Title: CELE_ZK1240.2, RING-type domain-containing protein in Caenorhabditis elegans

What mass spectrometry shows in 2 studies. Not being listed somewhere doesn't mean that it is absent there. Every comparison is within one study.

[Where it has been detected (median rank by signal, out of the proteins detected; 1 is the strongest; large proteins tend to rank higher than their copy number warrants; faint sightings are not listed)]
- young adult | #3000 of 5400 (1 study)

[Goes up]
- whole Caenorhabditis elegans worms | ufd-3 mutant vs wild type | 1.7× (n=3)

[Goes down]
- 1-day-old adult Caenorhabditis elegans sek-1 mutant worms | cisplatin (300 ug/ml, 6 h) vs untreated, in sek-1 mutants | 1.3× (n=4)